**CLPP, Uncharacterized protein, Gallus gallus**

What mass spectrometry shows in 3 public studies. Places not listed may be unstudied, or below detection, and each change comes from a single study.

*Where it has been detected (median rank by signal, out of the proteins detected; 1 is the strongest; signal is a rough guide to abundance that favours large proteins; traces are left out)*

* skeletal muscle: rank 560 of 1000 (1 study)
* chondrogenic micromass culture: rank 1800 of 5900 (1 study)
* midbrain: rank 3200 of 5800 (1 study)

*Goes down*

* chondrogenic micromass cultures from chicken embryonic limb bud chondroprogenitor cells | day 15 vs day 1 of chondrogenic culture | 1.5× (n=3)